# APOOL, MICOS complex subunit MIC27, Gallus gallus

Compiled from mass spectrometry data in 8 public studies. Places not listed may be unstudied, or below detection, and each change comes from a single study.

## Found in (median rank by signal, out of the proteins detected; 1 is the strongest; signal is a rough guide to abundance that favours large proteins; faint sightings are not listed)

* liver: no. 980 of 5300 (1 study)
* bursa of Fabricius (Gallus gallus with Reticuloendotheliosis virus): no. 1700 of 5600 (1 study)
* midbrain: no. 2100 of 5800 (1 study)
* DT40 cells: no. 2400 of 6100 (1 study)
* chondrogenic micromass culture: no. 2800 of 5900 (1 study)
* brain: no. 3800 of 6300 (1 study)

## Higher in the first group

* day 15 vs day 1 of chondrogenic culture — chondrogenic micromass cultures from chicken embryonic limb bud chondroprogenitor cells — 1.9x (n=3)
* day 6 vs day 1 of chondrogenic culture — chondrogenic micromass cultures from chicken embryonic limb bud chondroprogenitor cells — 1.7x (n=3)

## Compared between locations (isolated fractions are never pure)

* migrasomes (trypsin) vs cell body — Gallus gallus embryo cells — 1.8x higher (n=2)

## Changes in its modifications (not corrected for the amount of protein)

* S260 phosphorylation (Q5ZK55): 4 h incubation at 37.8 °C vs diapause — chicken embryos (blastoderm) — 1.3x lower (n=3)